**PLEKHJ1 – Pleckstrin homology domain-containing family J member 1 in Homo sapiens**

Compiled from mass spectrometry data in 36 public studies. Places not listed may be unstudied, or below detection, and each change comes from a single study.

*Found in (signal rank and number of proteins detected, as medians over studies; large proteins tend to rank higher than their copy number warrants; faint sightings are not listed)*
- TT cells; #950 of 8100 (1 study)
- transplanted colon organoids; #1800 of 6700 (1 study)
- colon goblet cells; #1800 of 6800 (1 study)
- colon organoids; #2100 of 7500 (1 study)
- COR-L24 cells; #2500 of 8500 (1 study)
- jejunal mucosa; #3200 of 6400 (1 study)
- KM12 cells; #3500 of 6700 (1 study)
- RKO cells; #4100 of 7300 (1 study)
- colorectal cancer organoids; #3800 of 6200 (1 study)
- iPSC-derived neurons; #4600 of 8100 (3 studies, 4200 to 5100)
- embryonic stem cells; #4400 of 7200 (1 study)
- GP2d cells; #4300 of 6700 (1 study)
- SUM159PT cells; #4500 of 7200 (1 study)
- colon cancer cells; #4200 of 6100 (1 study)
- microglia; #4600 of 7200 (1 study)
- jejunal enteroids; #4600 of 6700 (1 study)
- Huh7 cells (Homo sapiens with SARS coronavirus); #4500 of 6500 (1 study)
- induced pluripotent stem cells; #5600 of 9600 (3 studies, 3700 to 6300)
- 1BR3-hTERT cells; #5000 of 7400 (1 study)
- iPSC-derived dopaminergic neurons; #5600 of 8800 (1 study)
- iPSC-derived macrophages; #5900 of 9100 (1 study)
- Huh7 cells; #6100 of 9800 (3 studies, 4700 to 6900)
- iPSC-derived neural cells; #5700 of 8300 (1 study)
- embryoid bodies; #6200 of 9500 (1 study)
- Merkel cell carcinoma xenograft tumor (Homo sapiens with Mus musculus); #6700 of 11000 (1 study)
- MDA-MB-468 cells; #7400 of 11000 (1 study)

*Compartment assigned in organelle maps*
- nucleus; U2OS cells, NCI-H1975 cells, HEK293 cells
- cytosol, including cytoskeleton; HCC827 cells

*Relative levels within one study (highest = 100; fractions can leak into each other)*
- pleura cancer cell lines 100, kidney cancer cell lines 79, upper aerodigestive tract cancer cell lines 44, skin cancer cell lines 42, down to breast cancer cell lines 39

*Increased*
- adrenal gland tissue from children | adrenocortical tumour vs normal adrenal tissue | 1.7-fold (n=32)
- 10-week cortical organoids differentiated from human induced pluripotent stem cells vs human induced pluripotent stem cells (UCLiOO017-A-1 line) | cortical organoids (IDMA medium) vs undifferentiated iPSCs | quantified only in IDMA organoid (n=3)
- proliferative early-passage human IMR90 lung fibroblasts | hydrogen peroxide (2 h, lysed 24 h later) vs untreated | 1.6-fold (n=3)
- H9 human embryonic stem cells differentiating into induced neurons by NGN2 induction | day 12 vs day 0 of neuronal differentiation | 1.5-fold (n=2)
- human iPSC-derived cells carrying doxycycline-inducible NGN2, cultured feeder-free | day 7 of neuronal induction vs undifferentiated iPSCs | 2.4-fold (n=3)
- human iPSC-derived cells carrying doxycycline-inducible NGN2, cultured feeder-free | day 14 of neuronal induction vs undifferentiated iPSCs | 2.5-fold (n=3)
- human induced pluripotent stem cells 201B7 vs human dermal fibroblasts HDF1388 in culture | iPSC 201B7 vs parental dermal fibroblasts | 3.2-fold (n=3)
- human iPSC-derived (KOLF2.1J) neurons differentiated for 21 days | HSV-1 (MOI 1, 5 days) vs mock infection | 1.5-fold (n=3)
- human MDA-MB-231 breast cancer cells | palbociclib (7 days) vs DMSO, in serum-containing medium | 1.5-fold (n=2)

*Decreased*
- human 1BR3-hTERT immortalized fibroblasts | 6 Gy irradiation (48 h) vs untreated, in PBRM1 knockout cells | 1.6-fold (n=2)
- colorectal cancer patient-derived organoid cells expanded in culture | interferon gamma (600 ng/ml, 48 h) vs DMSO vehicle control | 1.7-fold (n=3)
- embryoid bodies differentiated from human H9 embryonic stem cells vs human H9 embryonic stem cells | embryoid body differentiation vs undifferentiated stem cells | 1.4-fold (n=3)
- proliferative early-passage human IMR90 lung fibroblasts | Inflachromene (5 days) vs untreated | 1.7-fold (n=3)
- proliferative early-passage human IMR90 lung fibroblasts | DMAG-17 (3 days) vs untreated | 2.3-fold (n=3)
- human KOLF2.1J iPSCs differentiated into neurons in culture | day 3 of neuronal differentiation vs undifferentiated iPSCs | 1.7-fold (n=5)
- human KOLF2.1J iPSCs differentiated into neurons in culture | day 7 of neuronal differentiation vs undifferentiated iPSCs | 2.2-fold (n=5)
- human KOLF2.1J iPSCs differentiated into neurons in culture | day 21 of neuronal differentiation vs undifferentiated iPSCs | 2.1-fold (n=5)
- human LNCaP cells | compound T (48 h) vs DMSO | 2-fold (n=3)
- human NCI-H1944 lung adenocarcinoma cells | IFN-γ (48 h) vs no IFN-γ, both with PTP4A1 siRNA | 1.4-fold (n=3)